Proteins in crosslinked, sonicated chromatin lysates of uninduced human BLaER1 leukemic B cells (rows 1–239 of 4784)

BLaER1 is a human leukemic pre-B-cell line that carries a fusion of the myeloid transcription factor CEBPA with the hormone-binding domain of the estrogen receptor. Adding beta-estradiol sends the fusion into the nucleus and converts the cells into macrophage-like cells. These cells were left uninduced and given DMSO vehicle, then fixed with formaldehyde, and their sonicated chromatin lysate was digested on beads by protein aggregation capture.

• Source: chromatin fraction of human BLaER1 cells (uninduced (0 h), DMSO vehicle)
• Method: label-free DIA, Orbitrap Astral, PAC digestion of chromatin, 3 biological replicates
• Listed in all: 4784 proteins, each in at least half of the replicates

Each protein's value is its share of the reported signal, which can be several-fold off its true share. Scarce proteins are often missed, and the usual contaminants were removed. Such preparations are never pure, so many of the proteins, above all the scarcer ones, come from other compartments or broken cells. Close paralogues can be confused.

Gene name	Name	Amount (%)	Annotated in
H4C1	Histone H4	8.5	nucleus and chromosome
H2BC1	Histone H2B type 1-A	7.2	nucleus and chromosome
H3-7	Histone H3-7	6	nucleus and chromosome
H2AX	Histone H2AX	5.7	nucleus and chromosome
H2BC12/H2BC5/H2BC4/…	Histone H2B type 1-K	2.6	nucleus and chromosome
ACTB	Actin, cytoplasmic 1	2.2	cytoplasm and cytoskeleton
H3-3A	Histone H3.3	1.8	nucleus and chromosome
PRDX1	Peroxiredoxin-1	1.8	cytoplasm and melanosome
HSP90AA1	Heat shock protein HSP 90-alpha	1.3	nucleus and cytoplasm
EEF1A1	Elongation factor 1-alpha 1	1.3	cytoplasm and nucleus
H1-5	Histone H1.5	1.2	nucleus and chromosome
H1-2	Histone H1.2	1.2	nucleus and chromosome
H2AC11/H2AC7/H2AC12/…	Histone H2A type 1	1.1	nucleus and chromosome
HSPA8	Heat shock cognate 71 kDa protein	0.87	cytoplasm and melanosome
H2BC26	Histone H2B type 3-B	0.83	nucleus and chromosome
TUBA4A	Tubulin alpha-4A chain	0.81	cytoplasm and cytoskeleton
TUBB	Tubulin beta chain	0.65	cytoplasm and cytoskeleton
GAPDH	Glyceraldehyde-3-phosphate dehydrogenase	0.63	cytoplasm and cytosol
RPLP2	Large ribosomal subunit protein P2	0.59	
TRAP1	Heat shock protein 75 kDa, mitochondrial	0.57	mitochondrion
YWHAE	14-3-3 protein epsilon	0.52	nucleus and cytoplasm
PPIA	Peptidyl-prolyl cis-trans isomerase A	0.43	cytoplasm and secreted
NME1	Nucleoside diphosphate kinase A	0.42	cytoplasm and nucleus
HNRNPC	Heterogeneous nuclear ribonucleoproteins C1/C2	0.4	nucleus
TUBB6	Tubulin beta-6 chain	0.39	cytoplasm and cytoskeleton
TUBA1A	Tubulin alpha-1A chain	0.39	cytoplasm and cytoskeleton
HMGB1	High mobility group protein B1	0.38	nucleus and chromosome
HSP90AB1	Heat shock protein HSP 90-beta	0.36	cytoplasm and melanosome
LDHA	L-lactate dehydrogenase A chain	0.36	cytoplasm
HSPE1	10 kDa heat shock protein, mitochondrial	0.36	mitochondrion
EEF2	Elongation factor 2	0.36	cytoplasm and nucleus
RACK1	Small ribosomal subunit protein RACK1	0.34	cell membrane and cytoplasm
NCL	Nucleolin	0.33	nucleus and nucleolus
HSPD1	60 kDa heat shock protein, mitochondrial	0.32	mitochondrion
RPS25	Small ribosomal subunit protein eS25	0.29	cytoplasm
HNRNPA2B1	Heterogeneous nuclear ribonucleoproteins A2/B1	0.27	nucleus and nucleoplasm
ALDOA	Fructose-bisphosphate aldolase A	0.27	cytoplasm and myofibril
PFN1	Profilin-1	0.26	cytoplasm and cytoskeleton
RPS4X	Small ribosomal subunit protein eS4, X isoform	0.26	cytoplasm and nucleus
ENO1	Alpha-enolase	0.26	cytoplasm and cell membrane
EIF5A	Eukaryotic translation initiation factor 5A-1	0.24	cytoplasm and nucleus
PKM	Pyruvate kinase PKM	0.23	cytoplasm and nucleus
LDHB	L-lactate dehydrogenase B chain	0.23	cytoplasm and mitochondrion
RPL27A	Large ribosomal subunit protein uL15	0.23	cytoplasm
RPL7	Large ribosomal subunit protein uL30	0.22	cytoplasm
HNRNPK	Heterogeneous nuclear ribonucleoprotein K	0.22	cytoplasm and nucleus
EIF4A1	Eukaryotic initiation factor 4A-I	0.22	cytoplasm and perinuclear region
RAN	GTP-binding nuclear protein Ran	0.22	nucleus and cytoplasm
MYL6	Myosin light polypeptide 6	0.21	
RPS9	Small ribosomal subunit protein uS4	0.21	cytoplasm and nucleus
FAU	Ubiquitin-like FUBI-ribosomal protein eS30 fusion protein	0.21	cytoplasm and nucleus
CALM1/CALM2/CALM3	Calmodulin-1	0.21	cytoplasm and cytoskeleton
VIM	Vimentin	0.21	cytoplasm and cytoskeleton
RPL4	Large ribosomal subunit protein uL4	0.21	cytoplasm
RPS20	Small ribosomal subunit protein uS10	0.2	cytoplasm
PRDX2	Peroxiredoxin-2	0.2	cytoplasm
RPSA	Small ribosomal subunit protein uS2	0.2	cell membrane and cytoplasm
HSP90B1	Endoplasmin	0.2	endoplasmic reticulum and sarcoplasmic reticulum lumen
EEF1D	Elongation factor 1-delta	0.2	nucleus
PCBP1	Poly(rC)-binding protein 1	0.2	nucleus and cytoplasm
HNRNPD	Heterogeneous nuclear ribonucleoprotein D0	0.19	nucleus and cytoplasm
EEF1G	Elongation factor 1-gamma	0.19	
RPL6	Large ribosomal subunit protein eL6	0.19	cytoplasm and cytosol
HSPA5	Endoplasmic reticulum chaperone BiP	0.19	endoplasmic reticulum and melanosome
RPS23	Small ribosomal subunit protein uS12	0.19	cytoplasm and cytosol
STMN1	Stathmin	0.19	cytoplasm and cytoskeleton
RPL12	Large ribosomal subunit protein uL11	0.19	cytoplasm
RPLP0	Large ribosomal subunit protein uL10	0.18	nucleus and cytoplasm
RPL21	Large ribosomal subunit protein eL21	0.18	cytoplasm and cytosol
EIF4A3	Eukaryotic initiation factor 4A-III	0.18	nucleus and cytoplasm
RPS3	Small ribosomal subunit protein uS3	0.18	cytoplasm and nucleus
HNRNPU	Heterogeneous nuclear ribonucleoprotein U	0.18	nucleus and chromosome
RPL18	Large ribosomal subunit protein eL18	0.17	cytoplasm and cytosol
HNRNPA1	Heterogeneous nuclear ribonucleoprotein A1	0.17	nucleus and cytoplasm
ATP5F1B	ATP synthase F(1) complex subunit beta, mitochondrial	0.17	mitochondrion
EEF1B2	Elongation factor 1-beta	0.17	
ATP5F1A	ATP synthase F(1) complex subunit alpha, mitochondrial	0.17	mitochondrion and cell membrane
RPL22	Large ribosomal subunit protein eL22	0.17	cytoplasm
RPL24	Large ribosomal subunit protein eL24	0.17	cytoplasm
GSTP1	Glutathione S-transferase P	0.16	cytoplasm and mitochondrion
RPL34	Large ribosomal subunit protein eL34	0.16	cytoplasm and cytosol
HSPB1	Heat shock protein beta-1	0.16	cytoplasm and nucleus
RPL11	Large ribosomal subunit protein uL5	0.16	nucleus and nucleolus
RPS15A	Small ribosomal subunit protein uS8	0.16	cytoplasm and nucleus
DDX39B	Spliceosome RNA helicase DDX39B	0.16	nucleus and cytoplasm
PCBP2	Poly(rC)-binding protein 2	0.16	nucleus and cytoplasm
RPL27	Large ribosomal subunit protein eL27	0.16	cytoplasm and cytosol
CFL1	Cofilin-1	0.16	nucleus and cytoplasm
UBA52	Ubiquitin-ribosomal protein eL40 fusion protein	0.15	cytoplasm and nucleus
RPL38	Large ribosomal subunit protein eL38	0.15	cytoplasm
RPL23A	Large ribosomal subunit protein uL23	0.15	cytoplasm and nucleus
RPS16	Small ribosomal subunit protein uS9	0.15	cytoplasm and nucleus
FABP5	Fatty acid-binding protein 5	0.15	cytoplasm and nucleus
SRSF3	Serine/arginine-rich splicing factor 3	0.15	nucleus and cytoplasm
NME2	Nucleoside diphosphate kinase B	0.15	cytoplasm and cell projection
RPL26	Large ribosomal subunit protein uL24	0.15	cytoplasm
NACA	Nascent polypeptide-associated complex subunit alpha, muscle-specific form	0.14	cytoplasm and nucleus
XRCC6	X-ray repair cross-complementing protein 6	0.14	nucleus and chromosome
RPL23	Large ribosomal subunit protein uL14	0.14	cytoplasm
H2AZ1/H2AZ2	Histone H2A.Z	0.14	nucleus and chromosome
RPS18	Small ribosomal subunit protein uS13	0.14	cytoplasm
RPS2	Small ribosomal subunit protein uS5	0.14	cytoplasm and nucleus
RPL14	Large ribosomal subunit protein eL14	0.14	cytoplasm
PPP1R12A	Protein phosphatase 1 regulatory subunit 12A	0.14	cytoplasm and cytoskeleton
DDX5	Probable ATP-dependent RNA helicase DDX5	0.14	nucleus and nucleolus
XRCC5	X-ray repair cross-complementing protein 5	0.14	nucleus and nucleolus
MACROH2A1	Core histone macro-H2A.1	0.14	nucleus and chromosome
RPL13	Large ribosomal subunit protein eL13	0.14	cytoplasm
LMNB1	Lamin-B1	0.13	nucleus
PABPC1	Polyadenylate-binding protein 1	0.13	cytoplasm and stress granule
RPS13	Small ribosomal subunit protein uS15	0.13	cytoplasm and nucleus
RPS6	Small ribosomal subunit protein eS6	0.13	cytoplasm and nucleus
RPS8	Small ribosomal subunit protein eS8	0.13	cytoplasm and membrane
RPL5	Large ribosomal subunit protein uL18	0.13	cytoplasm and nucleus
TPM4	Tropomyosin alpha-4 chain	0.13	cytoplasm and cytoskeleton
HSPA9	Stress-70 protein, mitochondrial	0.13	mitochondrion and nucleus
RPL7A	Large ribosomal subunit protein eL8	0.13	cytoplasm
PHGDH	D-3-phosphoglycerate dehydrogenase	0.13	
ARHGDIB	Rho GDP-dissociation inhibitor 2	0.12	cytoplasm and cytosol
NPM1	Nucleophosmin	0.12	nucleus and nucleolus
RPL35	Large ribosomal subunit protein uL29	0.12	cytoplasm
SNRPD3	Small nuclear ribonucleoprotein Sm D3	0.12	cytoplasm and cytosol
SRSF2	Serine/arginine-rich splicing factor 2	0.12	nucleus and nucleoplasm
HNRNPM	Heterogeneous nuclear ribonucleoprotein M	0.11	nucleus and nucleolus
RPS14	Small ribosomal subunit protein uS11	0.11	cytoplasm and nucleus
ALYREF	THO complex subunit 4	0.11	nucleus and cytoplasm
PGK1	Phosphoglycerate kinase 1	0.11	cytoplasm and cytosol
YWHAZ	14-3-3 protein zeta/delta	0.11	cytoplasm and melanosome
RPS19	Small ribosomal subunit protein eS19	0.11	cytoplasm and nucleus
MYH9	Myosin-9	0.11	cytoplasm and cytoskeleton
TUBB4B	Tubulin beta-4B chain	0.11	cytoplasm and cytoskeleton
ATAD3A	ATPase family AAA domain-containing protein 3A	0.11	mitochondrion
ST13P5	Putative protein FAM10A5	0.11	cytoplasm
RPL3	Large ribosomal subunit protein uL3	0.11	nucleus and nucleolus
RPL10A	Large ribosomal subunit protein uL1	0.11	cytoplasm
SNRPB/SNRPN	Small nuclear ribonucleoprotein-associated proteins B and B'	0.11	cytoplasm and cytosol
MSN	Moesin	0.1	cell membrane and cytoplasm
PSMA6	Proteasome subunit alpha type-6	0.1	cytoplasm and nucleus
RPL13A	Large ribosomal subunit protein uL13	0.1	cytoplasm
SUMO2	Small ubiquitin-related modifier 2	0.1	nucleus and pml body
YBX1	Y-box-binding protein 1	0.1	cytoplasm and nucleus
PCNA	Proliferating cell nuclear antigen	0.1	nucleus
RPS26	Small ribosomal subunit protein eS26	0.099	cytoplasm and cytosol
CCT3	T-complex protein 1 subunit gamma	0.099	cytoplasm
RPL31	Large ribosomal subunit protein eL31	0.099	cytoplasm
PDIA6	Protein disulfide-isomerase A6	0.099	endoplasmic reticulum and cell membrane
ILF2	Interleukin enhancer-binding factor 2	0.098	nucleus and nucleolus
RPL17	Large ribosomal subunit protein uL22	0.097	cytoplasm
CCT4	T-complex protein 1 subunit delta	0.097	cytoplasm and melanosome
CCT6A	T-complex protein 1 subunit zeta	0.096	cytoplasm
SYNCRIP	Heterogeneous nuclear ribonucleoprotein Q	0.095	cytoplasm and microsome
PTBP1	Polypyrimidine tract-binding protein 1	0.095	nucleus
MYL12B/MYL12A	Myosin regulatory light chain 12B	0.094	
SRSF6	Serine/arginine-rich splicing factor 6	0.094	nucleus
CAPZA1	F-actin-capping protein subunit alpha-1	0.094	cytoplasm and cytoskeleton
CCT8	T-complex protein 1 subunit theta	0.093	cytoplasm and cytoskeleton
RBMX	RNA-binding motif protein, X chromosome	0.089	nucleus
TKT	Transketolase	0.088	
RPS12	Small ribosomal subunit protein eS12	0.088	cytoplasm and nucleus
HMGB2	High mobility group protein B2	0.088	nucleus and chromosome
HNRNPH1	Heterogeneous nuclear ribonucleoprotein H	0.087	nucleus and nucleoplasm
TPM3	Tropomyosin alpha-3 chain	0.085	cytoplasm and cytoskeleton
RPS11	Small ribosomal subunit protein uS17	0.084	cytoplasm and nucleus
RPS28	Small ribosomal subunit protein eS28	0.083	cytoplasm and cytosol
SFPQ	Splicing factor, proline- and glutamine-rich	0.082	nucleus and cytoplasm
RPL8	Large ribosomal subunit protein uL2	0.082	cytoplasm
IFIT5	Interferon-induced protein with tetratricopeptide repeats 5	0.082	cell projection and ruffle membrane
FASN	Fatty acid synthase	0.082	cytoplasm and melanosome
LARP1	La-related protein 1	0.081	cytoplasm and cytoplasmic granule
TXN	Thioredoxin	0.081	nucleus and cytoplasm
CCT7	T-complex protein 1 subunit eta	0.081	cytoplasm
PSMA1	Proteasome subunit alpha type-1	0.08	cytoplasm and nucleus
SNRPD1	Small nuclear ribonucleoprotein Sm D1	0.079	cytoplasm and cytosol
TCP1	T-complex protein 1 subunit alpha	0.079	cytoplasm and cytosol
PHB1	Prohibitin 1	0.078	mitochondrion and nucleus
DHX9	ATP-dependent RNA helicase A	0.077	nucleus and nucleoplasm
STIP1	Stress-induced-phosphoprotein 1	0.076	cytoplasm and nucleus
RPL39/RPL39P5	Large ribosomal subunit protein eL39	0.075	cytoplasm
NUP98	Nuclear pore complex protein Nup98-Nup96	0.074	nucleus and nuclear pore complex
TOP2B	DNA topoisomerase 2-beta	0.074	nucleus and nucleolus
CCT2	T-complex protein 1 subunit beta	0.074	cytoplasm
RPL9	Large ribosomal subunit protein uL6	0.074	cytoplasm
G3BP1	Ras GTPase-activating protein-binding protein 1	0.074	cytoplasm and cytosol
RPS3A	Small ribosomal subunit protein eS1	0.073	cytoplasm and nucleus
PA2G4	Proliferation-associated protein 2G4	0.073	cytoplasm and nucleus
CORO1A	Coronin-1A	0.072	cytoplasm and cytoskeleton
RPS7	Small ribosomal subunit protein eS7	0.072	cytoplasm and cytoskeleton
TMPO	Lamina-associated polypeptide 2, isoform alpha	0.071	nucleus and chromosome
SNRPD2	Small nuclear ribonucleoprotein Sm D2	0.07	cytoplasm and cytosol
ERH	Enhancer of rudimentary homolog	0.069	nucleus
PTMA	Prothymosin alpha	0.069	nucleus
PLS3	Plastin-3	0.068	cytoplasm
PAICS	Bifunctional phosphoribosylaminoimidazole carboxylase/phosphoribosylaminoimidazole succinocarboxamide synthetase	0.067	
PPIB	Peptidyl-prolyl cis-trans isomerase B	0.067	virion and endoplasmic reticulum
VDAC1	Non-selective voltage-gated ion channel VDAC1	0.067	mitochondrion and cell membrane
SEPTIN11	Septin-11	0.066	cytoplasm and cytoskeleton
LRRC59	Leucine-rich repeat-containing protein 59	0.066	microsome membrane and endoplasmic reticulum
RPL15	Large ribosomal subunit protein eL15	0.065	cytoplasm
TRIM28	Transcription intermediary factor 1-beta	0.065	nucleus
ILF3	Interleukin enhancer-binding factor 3	0.064	nucleus and nucleolus
RPL35A	Large ribosomal subunit protein eL33	0.063	cytoplasm
FUS	RNA-binding protein FUS	0.062	nucleus
CACYBP	Calcyclin-binding protein	0.062	nucleus and cytoplasm
SEPTIN7	Septin-7	0.062	cytoplasm and chromosome
RANBP1	Ran-specific GTPase-activating protein	0.062	
RPL36	Large ribosomal subunit protein eL36	0.061	cytoplasm and cytosol
PSMA5	Proteasome subunit alpha type-5	0.061	cytoplasm and nucleus
SEPTIN9	Septin-9	0.06	cytoplasm and cytoskeleton
SRSF7	Serine/arginine-rich splicing factor 7	0.06	nucleus and cytoplasm
COPA	Coatomer subunit alpha	0.059	cytoplasm and Golgi
PARP1	Poly [ADP-ribose] polymerase 1	0.059	chromosome and nucleus
LCP1	Plastin-2	0.059	cytoplasm and cytoskeleton
PHB2	Prohibitin-2	0.058	mitochondrion and cytoplasm
PABPC4	Polyadenylate-binding protein 4	0.058	cytoplasm
TUBB4A	Tubulin beta-4A chain	0.058	cytoplasm and cytoskeleton
SET	Protein SET	0.057	cytoplasm and cytosol
PSMA7	Proteasome subunit alpha type-7	0.056	cytoplasm and nucleus
UHRF1	E3 ubiquitin-protein ligase UHRF1	0.056	nucleus
KHSRP	Far upstream element-binding protein 2	0.054	nucleus and cytoplasm
BTF3	Transcription factor BTF3	0.054	cytoplasm and nucleus
PGD	6-phosphogluconate dehydrogenase, decarboxylating	0.054	cytoplasm
MIF	Macrophage migration inhibitory factor	0.054	secreted and cytoplasm
DNAJA1	DnaJ homolog subfamily A member 1	0.054	membrane and cytoplasm
CLIC1	Chloride intracellular channel protein 1	0.052	nucleus and cytoplasm
RPS10	Small ribosomal subunit protein eS10	0.052	cytoplasm and nucleus
CLTC	Clathrin heavy chain 1	0.052	cytoplasmic vesicle membrane and membrane
CBX3	Chromobox protein homolog 3	0.052	nucleus
AHCY	Adenosylhomocysteinase	0.051	cytoplasm and melanosome
ELAVL1	ELAV-like protein 1	0.051	cytoplasm and nucleus
MATR3	Matrin-3	0.051	nucleus
NAP1L4	Nucleosome assembly protein 1-like 4	0.05	nucleus and cytoplasm
MAT2A	S-adenosylmethionine synthase isoform type-2	0.05	
CCT5	T-complex protein 1 subunit epsilon	0.05	cytoplasm and cytoskeleton
NAP1L1	Nucleosome assembly protein 1-like 1	0.05	nucleus and melanosome
SERBP1	SERPINE1 mRNA-binding protein 1	0.049	cytoplasm and nucleus
RPS27	Small ribosomal subunit protein eS27	0.049	cytoplasm and nucleus
CAPRIN1	Caprin-1	0.049	cytoplasm and cytoplasmic ribonucleoprotein granule
MON2	Protein MON2 homolog	0.049	early endosome membrane
HNRNPL	Heterogeneous nuclear ribonucleoprotein L	0.049	nucleus and nucleoplasm

Core and linker histones dominate, as expected for chromatin-derived material. Abundant cytoplasmic proteins such as actin, tubulins, glycolytic enzymes, chaperones and ribosomal proteins are also prominent, so this is a crude crosslinked lysate rather than purified chromatin.